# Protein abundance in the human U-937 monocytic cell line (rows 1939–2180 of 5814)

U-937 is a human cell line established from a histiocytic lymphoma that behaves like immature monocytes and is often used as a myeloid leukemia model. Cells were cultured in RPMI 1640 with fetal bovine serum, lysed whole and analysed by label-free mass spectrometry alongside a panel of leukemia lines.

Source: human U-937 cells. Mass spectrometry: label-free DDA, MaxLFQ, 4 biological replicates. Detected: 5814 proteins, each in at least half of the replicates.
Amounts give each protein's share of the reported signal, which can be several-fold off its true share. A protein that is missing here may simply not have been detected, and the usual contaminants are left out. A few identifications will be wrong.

Death-inducer obliterator 1 (DIDO1) [Q9BTC0]: 70 ppm; Putative peptidyl-tRNA hydrolase PTRHD1 (PTRHD1) [Q6GMV3]: 70 ppm; Golgi resident protein GCP60 (ACBD3) [Q9H3P7]: 70 ppm; DNA-directed RNA polymerase I subunit RPA2 (POLR1B) [Q9H9Y6]: 69 ppm; Mitotic checkpoint serine/threonine-protein kinase BUB1 beta (BUB1B) [O60566]: 69 ppm; EH domain-containing protein 4 (EHD4) [Q9H223]: 69 ppm; CD2-associated protein (CD2AP) [Q9Y5K6]: 69 ppm; PCNA-associated factor (PCLAF) [Q15004]: 69 ppm; Translation initiation factor eIF2B subunit delta (EIF2B4) [Q9UI10]: 69 ppm; Ribosomal RNA small subunit methyltransferase NEP1 (EMG1) [Q92979]: 69 ppm; Transducin-like enhancer protein 3 (TLE3) [Q04726]: 69 ppm; Pro-interleukin-16 (IL16) [Q14005]: 69 ppm; Guanine nucleotide-binding protein G(i) subunit alpha-3 (GNAI3) [P08754]: 69 ppm; Biorientation of chromosomes in cell division protein 1-like 1 (BOD1L1) [Q8NFC6]: 69 ppm; Transforming acidic coiled-coil-containing protein 1 (TACC1) [O75410]: 69 ppm; U2 small nuclear ribonucleoprotein auxiliary factor 35 kDa subunit-related protein 2 (ZRSR2/ZRSR2P1) [Q15696]: 69 ppm, seen in 2 of 4; Probable ATP-dependent RNA helicase DDX47 (DDX47) [Q9H0S4]: 69 ppm; GTP:AMP phosphotransferase AK3, mitochondrial (AK3) [Q9UIJ7]: 69 ppm; WD repeat and FYVE domain-containing protein 1 (WDFY1) [Q8IWB7]: 69 ppm; Protein bicaudal D homolog 2 (BICD2) [Q8TD16]: 69 ppm; Endophilin-A2 (SH3GL1) [Q99961]: 68 ppm.
Isocitrate dehydrogenase [NAD] subunit gamma, mitochondrial (IDH3G) [P51553]: 68 ppm; Coiled-coil domain-containing protein 12 (CCDC12) [Q8WUD4]: 68 ppm; Deubiquitinating protein VCPIP1 (VCPIP1) [Q96JH7]: 68 ppm; Oxysterol-binding protein-related protein 8 (OSBPL8) [Q9BZF1]: 68 ppm; Protein pelota homolog (PELO) [Q9BRX2]: 68 ppm; Sorting nexin-6 (SNX6) [Q9UNH7]: 68 ppm; Differentially expressed in FDCP 6 homolog (DEF6) [Q9H4E7]: 68 ppm; Deoxycytidine kinase (DCK) [P27707]: 68 ppm; Transmembrane 9 superfamily member 4 (TM9SF4) [Q92544]: 68 ppm; Serine/threonine-protein kinase PRP4 homolog (PRP4K) [Q13523]: 68 ppm; Serine/threonine-protein phosphatase 6 regulatory ankyrin repeat subunit B (ANKRD44) [Q8N8A2]: 68 ppm; Striatin (STRN) [O43815]: 68 ppm; V-type proton ATPase subunit G 1 (ATP6V1G1) [O75348]: 68 ppm; 5'-nucleotidase domain-containing protein 1 (NT5DC1) [Q5TFE4]: 68 ppm; Signal transducer and activator of transcription 5A (STAT5A) [P42229]: 68 ppm; Ubiquitin recognition factor in ER-associated degradation protein 1 (UFD1) [Q92890]: 68 ppm; TP53-binding protein 1 (TP53BP1) [Q12888]: 68 ppm; DNA ligase 3 (LIG3) [P49916]: 68 ppm; Serine/threonine-protein phosphatase PP1-beta catalytic subunit (PPP1CB) [P62140]: 68 ppm; Protein transport protein Sec61 subunit beta (SEC61B) [P60468]: 68 ppm; TELO2-interacting protein 1 homolog (TTI1) [O43156]: 68 ppm.
CWF19-like protein 1 (CWF19L1) [Q69YN2]: 68 ppm; Elongation factor Ts, mitochondrial (TSFM) [P43897]: 67 ppm; Phosphomannomutase 2 (PMM2) [O15305]: 67 ppm; Nucleoporin Nup43 (NUP43) [Q8NFH3]: 67 ppm; Glomulin (GLMN) [Q92990]: 67 ppm; H/ACA ribonucleoprotein complex subunit 2 (NHP2) [Q9NX24]: 67 ppm; Nucleolar and spindle-associated protein 1 (NUSAP1) [Q9BXS6]: 67 ppm; Ubiquitin-conjugating enzyme E2 S (UBE2S) [Q16763]: 67 ppm; Beta/gamma crystallin domain-containing protein 1 (CRYBG1) [Q9Y4K1]: 67 ppm; Protein CIP2A (CIP2A) [Q8TCG1]: 67 ppm; Hepatocyte growth factor-regulated tyrosine kinase substrate (HGS) [O14964]: 67 ppm; Rootletin (CROCC) [Q5TZA2]: 67 ppm; DNA-directed RNA polymerases I, II, and III subunit RPABC1 (POLR2E) [P19388]: 67 ppm; Peptidyl-prolyl cis-trans isomerase-like 1 (PPIL1) [Q9Y3C6]: 67 ppm; Telomere length regulation protein TEL2 homolog (TELO2) [Q9Y4R8]: 67 ppm; Interferon regulatory factor 2-binding protein 1 (IRF2BP1) [Q8IU81]: 67 ppm; Mitochondrial import receptor subunit TOM22 homolog (TOMM22) [Q9NS69]: 67 ppm; Ras-related protein Rab-35 (RAB35) [Q15286]: 67 ppm; Ankyrin repeat and KH domain-containing protein 1 (ANKHD1) [Q8IWZ3]: 66 ppm; G patch domain-containing protein 4 (GPATCH4) [Q5T3I0]: 66 ppm; Zinc finger CCCH domain-containing protein 4 (ZC3H4) [Q9UPT8]: 66 ppm.
Transmembrane emp24 domain-containing protein 4 (TMED4) [Q7Z7H5]: 66 ppm; Zinc finger protein ZPR1 (ZPR1) [O75312]: 66 ppm; Cullin-3 (CUL3) [Q13618]: 66 ppm; WD repeat- and FYVE domain-containing protein 4 (WDFY4) [Q6ZS81]: 66 ppm; Helicase-like transcription factor (HLTF) [Q14527]: 66 ppm; Selenocysteine-specific elongation factor (EEFSEC) [P57772]: 66 ppm; RNA polymerase II-associated factor 1 homolog (PAF1) [Q8N7H5]: 66 ppm; 3-hydroxyisobutyryl-CoA hydrolase, mitochondrial (HIBCH) [Q6NVY1]: 66 ppm; Acetyl-coenzyme A synthetase 2-like, mitochondrial (ACSS1) [Q9NUB1]: 66 ppm; Lysosomal alpha-glucosidase (GAA) [P10253]: 66 ppm; Small ribosomal subunit protein uS5m (MRPS5) [P82675]: 66 ppm; Lysosomal acid glucosylceramidase (GBA1) [P04062]: 66 ppm; Immunoglobulin-binding protein 1 (IGBP1) [P78318]: 66 ppm; Double-stranded RNA-binding protein Staufen homolog 2 (STAU2) [Q9NUL3]: 66 ppm; Destrin (DSTN) [P60981]: 66 ppm; UDP-N-acetylhexosamine pyrophosphorylase (UAP1) [Q16222]: 66 ppm; Msx2-interacting protein (SPEN) [Q96T58]: 66 ppm; Nucleoporin SEH1 (SEH1L) [Q96EE3]: 66 ppm; G-patch domain and KOW motifs-containing protein (GPKOW) [Q92917]: 66 ppm; U6 snRNA-associated Sm-like protein LSm8 (LSM8) [O95777]: 66 ppm; Eukaryotic translation elongation factor 1 epsilon-1 (EEF1E1) [O43324]: 65 ppm.
Lysine-specific demethylase 3B (KDM3B) [Q7LBC6]: 65 ppm; Probable ATP-dependent RNA helicase DDX10 (DDX10) [Q13206]: 65 ppm; NADH dehydrogenase [ubiquinone] 1 alpha subcomplex subunit 5 (NDUFA5) [Q16718]: 65 ppm; Lipid droplet-regulating VLDL assembly factor AUP1 (AUP1) [Q9Y679]: 65 ppm; tRNA-dihydrouridine(47) synthase [NAD(P)(+)]-like (DUS3L) [Q96G46]: 65 ppm; Clathrin light chain B (CLTB) [P09497]: 65 ppm; 3-mercaptopyruvate sulfurtransferase (MPST) [P25325]: 65 ppm; Ubiquitin-fold modifier-conjugating enzyme 1 (UFC1) [Q9Y3C8]: 65 ppm; Tyrosine-protein phosphatase non-receptor type 7 (PTPN7) [P35236]: 65 ppm; Translation initiation factor eIF2B subunit beta (EIF2B2) [P49770]: 65 ppm; mRNA decay activator protein ZFP36L2 (ZFP36L2) [P47974]: 65 ppm; BAG family molecular chaperone regulator 2 (BAG2) [O95816]: 65 ppm; Serine/threonine-protein phosphatase 4 regulatory subunit 2 (PPP4R2) [Q9NY27]: 65 ppm; Cancer-related nucleoside-triphosphatase (NTPCR) [Q9BSD7]: 65 ppm; Dolichyl-diphosphooligosaccharide--protein glycosyltransferase subunit DAD1 (DAD1) [P61803]: 65 ppm; Fatty acid CoA ligase Acsl3 (ACSL3) [O95573]: 65 ppm; Alpha-galactosidase A (GLA) [P06280]: 65 ppm; Dihydrofolate reductase (DHFR) [P00374]: 65 ppm; Huntingtin-interacting protein 1 (HIP1) [O00291]: 64 ppm; Cytotoxic granule associated RNA binding protein TIA1 (TIA1) [P31483]: 64 ppm; Peptidyl-prolyl cis-trans isomerase FKBP2 (FKBP2) [P26885]: 64 ppm.
Protein TASOR (TASOR) [Q9UK61]: 64 ppm; Opioid growth factor receptor (OGFR) [Q9NZT2]: 64 ppm; Neudesin (NENF) [Q9UMX5]: 64 ppm; TBC1 domain family member 4 (TBC1D4) [O60343]: 64 ppm; Caspase-2 (CASP2) [P42575]: 64 ppm; Nuclear pore complex protein Nup88 (NUP88) [Q99567]: 64 ppm; Integrin beta-5 (ITGB5) [P18084]: 64 ppm, seen in 3 of 4; Importin subunit alpha-7 (KPNA6) [O60684]: 64 ppm; Serine/threonine-protein kinase Nek9 (NEK9) [Q8TD19]: 64 ppm; Transcriptional repressor p66-beta (GATAD2B) [Q8WXI9]: 64 ppm; RNA-binding protein with serine-rich domain 1 (RNPS1) [Q15287]: 64 ppm; Estradiol 17-beta-dehydrogenase 11 (HSD17B11) [Q8NBQ5]: 64 ppm; NADH dehydrogenase [ubiquinone] 1 alpha subcomplex subunit 9, mitochondrial (NDUFA9) [Q16795]: 64 ppm; Gamma-tubulin complex component 3 (TUBGCP3) [Q96CW5]: 64 ppm; DNA-directed RNA polymerases I, II, and III subunit RPABC3 (POLR2H) [P52434]: 64 ppm; Kinetochore protein NDC80 homolog (NDC80) [O14777]: 64 ppm; Holocytochrome c-type synthase (HCCS) [P53701]: 63 ppm; NADH dehydrogenase [ubiquinone] 1 alpha subcomplex assembly factor 2 (NDUFAF2) [Q8N183]: 63 ppm; Microsomal glutathione S-transferase 1 (MGST1) [P10620]: 63 ppm; DDB1- and CUL4-associated factor 13 (DCAF13) [Q9NV06]: 63 ppm; Friend leukemia integration 1 transcription factor (FLI1) [Q01543]: 63 ppm.
Surfeit locus protein 4 (SURF4) [O15260]: 63 ppm; E3 ubiquitin-protein ligase TRIP12 (TRIP12) [Q14669]: 63 ppm; Vacuolar protein sorting-associated protein 26B (VPS26B) [Q4G0F5]: 63 ppm; Voltage-gated monoatomic cation channel TMEM109 (TMEM109) [Q9BVC6]: 63 ppm; Peptidyl-prolyl cis-trans isomerase E (PPIE) [Q9UNP9]: 63 ppm; Sphingomyelin phosphodiesterase 4 (SMPD4) [Q9NXE4]: 63 ppm; Leukocyte-associated immunoglobulin-like receptor 1 (LAIR1) [Q6GTX8]: 63 ppm; Pre-mRNA-splicing factor RBM22 (RBM22) [Q9NW64]: 63 ppm; Ubiquitin-like modifier-activating enzyme 5 (UBA5) [Q9GZZ9]: 63 ppm; ATP-dependent RNA helicase DDX54 (DDX54) [Q8TDD1]: 63 ppm; Signal peptidase complex subunit 3 (SPCS3) [P61009]: 63 ppm; Nucleoporin NUP188 (NUP188) [Q5SRE5]: 63 ppm; COP9 signalosome complex subunit 6 (COPS6) [Q7L5N1]: 63 ppm; Tensin-3 (TNS3) [Q68CZ2]: 62 ppm; Cytochrome c oxidase subunit 7C, mitochondrial (COX7C) [P15954]: 62 ppm, seen in 3 of 4; Serine/threonine-protein phosphatase 2A activator (PTPA) [Q15257]: 62 ppm; Gamma-tubulin complex component 2 (TUBGCP2) [Q9BSJ2]: 62 ppm; DNA-directed RNA polymerase I subunit RPA49 (POLR1E) [Q9GZS1]: 62 ppm; Ribose-5-phosphate isomerase (RPIA) [P49247]: 62 ppm; Glycogenin-1 (GYG1) [P46976]: 62 ppm; Beta-glucuronidase (GUSB) [P08236]: 62 ppm.
c-Myc-binding protein (MYCBP) [Q99417]: 62 ppm; ESF1 homolog (ESF1) [Q9H501]: 62 ppm; Protein AATF (AATF) [Q9NY61]: 62 ppm; Cullin-4B (CUL4B) [Q13620]: 62 ppm; Transformer-2 protein homolog alpha (TRA2A) [Q13595]: 62 ppm; cAMP-regulated phosphoprotein 19 (ARPP19) [P56211]: 62 ppm; PHD finger protein 3 (PHF3) [Q92576]: 62 ppm; Cytochrome c oxidase subunit 6C (COX6C) [P09669]: 62 ppm; Tetratricopeptide repeat protein 27 (TTC27) [Q6P3X3]: 62 ppm; Bridging integrator 2 (BIN2) [Q9UBW5]: 62 ppm; Putative lipid scramblase CLPTM1 (CLPTM1) [O96005]: 62 ppm; Serine/arginine-rich splicing factor 4 (SRSF4) [Q08170]: 62 ppm; STE20/SPS1-related proline-alanine-rich protein kinase (STK39) [Q9UEW8]: 62 ppm; mRNA cap guanine-N(7) methyltransferase (RNMT) [O43148]: 62 ppm; GDP-mannose 4,6 dehydratase (GMDS) [O60547]: 62 ppm; Interferon-induced GTP-binding protein Mx2 (MX2) [P20592]: 62 ppm; Proteasome inhibitor PI31 subunit (PSMF1) [Q92530]: 61 ppm; Iron-responsive element-binding protein 2 (IREB2) [P48200]: 61 ppm; Inositol hexakisphosphate and diphosphoinositol-pentakisphosphate kinase 2 (PPIP5K2) [O43314]: 61 ppm; tRNA N6-adenosine threonylcarbamoyltransferase (OSGEP) [Q9NPF4]: 61 ppm; NADH dehydrogenase [ubiquinone] 1 alpha subcomplex subunit 10, mitochondrial (NDUFA10) [O95299]: 61 ppm.
Signal transducer and activator of transcription 3 (STAT3) [P40763]: 61 ppm; DnaJ homolog subfamily C member 13 (DNAJC13) [O75165]: 61 ppm; ATP-dependent zinc metalloprotease YME1L1 (YME1L1) [Q96TA2]: 61 ppm; Ceramide synthase 2 (CERS2) [Q96G23]: 61 ppm; Ribosomal protein eS27-like (RPS27L) [Q71UM5]: 61 ppm; 60S ribosomal export protein NMD3 (NMD3) [Q96D46]: 61 ppm; Reticulocalbin-2 (RCN2) [Q14257]: 61 ppm; Cyclin-dependent kinase 4 (CDK4) [P11802]: 61 ppm; Probable bifunctional dTTP/UTP pyrophosphatase/methyltransferase protein (ASMTL) [O95671]: 61 ppm; Metaxin-2 (MTX2) [O75431]: 61 ppm; E3 ubiquitin-protein ligase HERC2 (HERC2) [O95714]: 61 ppm; Small ubiquitin-related modifier 3 (SUMO3) [P55854]: 61 ppm; NADH dehydrogenase [ubiquinone] flavoprotein 1, mitochondrial (NDUFV1) [P49821]: 61 ppm; GPI-anchor transamidase component PIGS (PIGS) [Q96S52]: 60 ppm; Reticulon-3 (RTN3) [O95197]: 60 ppm; Chromodomain-helicase-DNA-binding protein 1-like (CHD1L) [Q86WJ1]: 60 ppm; CDGSH iron-sulfur domain-containing protein 2 (CISD2) [Q8N5K1]: 60 ppm; Beta-arrestin-2 (ARRB2) [P32121]: 60 ppm; Testis-expressed protein 10 (TEX10) [Q9NXF1]: 60 ppm; Nuclear valosin-containing protein-like (NVL) [O15381]: 60 ppm; Peptidyl-prolyl cis-trans isomerase FKBP8 (FKBP8) [Q14318]: 60 ppm.
7SK snRNA methylphosphate capping enzyme (MEPCE) [Q7L2J0]: 60 ppm; Huntingtin (HTT) [P42858]: 60 ppm; Translation initiation factor eIF2B subunit epsilon (EIF2B5) [Q13144]: 60 ppm; Gamma-soluble NSF attachment protein (NAPG) [Q99747]: 60 ppm; General transcription factor 3C polypeptide 4 (GTF3C4) [Q9UKN8]: 60 ppm; Coiled-coil-helix-coiled-coil-helix domain-containing protein 2 (CHCHD2/CHCHD2P9) [Q9Y6H1]: 60 ppm; Beta-catenin-like protein 1 (CTNNBL1) [Q8WYA6]: 60 ppm; Microfibrillar-associated protein 1 (MFAP1) [P55081]: 60 ppm; Fanconi anemia group D2 protein (FANCD2) [Q9BXW9]: 59 ppm; DnaJ homolog subfamily A member 3, mitochondrial (DNAJA3) [Q96EY1]: 59 ppm; tRNA (guanine(26)-N(2))-dimethyltransferase (TRMT1) [Q9NXH9]: 59 ppm; Major facilitator superfamily domain-containing protein 10 (MFSD10) [Q14728]: 59 ppm; E3 ubiquitin-protein ligase TRIM33 (TRIM33) [Q9UPN9]: 59 ppm; CGG triplet repeat-binding protein 1 (CGGBP1) [Q9UFW8]: 59 ppm; Nuclear receptor coactivator 5 (NCOA5) [Q9HCD5]: 59 ppm; Serine palmitoyltransferase 1 (SPTLC1) [O15269]: 59 ppm; Arf-GAP with Rho-GAP domain, ANK repeat and PH domain-containing protein 1 (ARAP1) [Q96P48]: 59 ppm; Alanyl-tRNA editing protein Aarsd1 (AARSD1) [Q9BTE6]: 59 ppm; Methylthioribose-1-phosphate isomerase (MRI1) [Q9BV20]: 59 ppm; Lys-63-specific deubiquitinase BRCC36 (BRCC3) [P46736]: 59 ppm; CD63 antigen (CD63) [P08962]: 59 ppm.
1-phosphatidylinositol 4,5-bisphosphate phosphodiesterase gamma-1 (PLCG1) [P19174]: 59 ppm; Platelet-activating factor acetylhydrolase IB subunit alpha2 (PAFAH1B2) [P68402]: 59 ppm; Zinc finger protein ubi-d4 (DPF2) [Q92785]: 59 ppm; Cytoskeleton-associated protein 2 (CKAP2) [Q8WWK9]: 59 ppm; Kanadaptin (SLC4A1AP) [Q9BWU0]: 59 ppm; Mitochondrial intermembrane space import and assembly protein 40 (CHCHD4) [Q8N4Q1]: 59 ppm; Guanine nucleotide-binding protein G(I)/G(S)/G(T) subunit beta-2 (GNB2) [P62879]: 59 ppm; Kinesin-like protein KIF14 (KIF14) [Q15058]: 59 ppm; Nuclear receptor corepressor 1 (NCOR1) [O75376]: 58 ppm; Translocon-associated protein subunit gamma (SSR3) [Q9UNL2]: 58 ppm; Testin (TES) [Q9UGI8]: 58 ppm; Protein ZNRD2 (ZNRD2) [O60232]: 58 ppm; DNA polymerase alpha subunit B (POLA2) [Q14181]: 58 ppm; Aminoacylase-1 (ACY1) [Q03154]: 58 ppm; Eukaryotic translation initiation factor 4 gamma 3 (EIF4G3) [O43432]: 58 ppm; MYG1 exonuclease (MYG1) [Q9HB07]: 58 ppm; Acyl-CoA 6-desaturase (FADS2) [O95864]: 58 ppm; RRP15-like protein (RRP15) [Q9Y3B9]: 58 ppm; Cleavage stimulation factor subunit 1 (CSTF1) [Q05048]: 58 ppm; Regulation of nuclear pre-mRNA domain-containing protein 2 (RPRD2) [Q5VT52]: 58 ppm; Negative elongation factor A (NELFA) [Q9H3P2]: 58 ppm.
DDRGK domain-containing protein 1 (DDRGK1) [Q96HY6]: 58 ppm; Riboflavin kinase (RFK) [Q969G6]: 58 ppm; Leucine zipper protein 1 (LUZP1) [Q86V48]: 58 ppm; Nesprin-3 (SYNE3) [Q6ZMZ3]: 58 ppm; Bifunctional coenzyme A synthase (COASY) [Q13057]: 58 ppm; Ras-related protein Rab-44 (RAB44) [Q7Z6P3]: 58 ppm; Histone chaperone ASF1B (ASF1B) [Q9NVP2]: 58 ppm; Protein kinase C beta type (PRKCB) [P05771]: 58 ppm; Ferritin light chain (FTL) [P02792]: 58 ppm; Anaphase-promoting complex subunit 1 (ANAPC1) [Q9H1A4]: 58 ppm; Serpin B8 (SERPINB8) [P50452]: 58 ppm.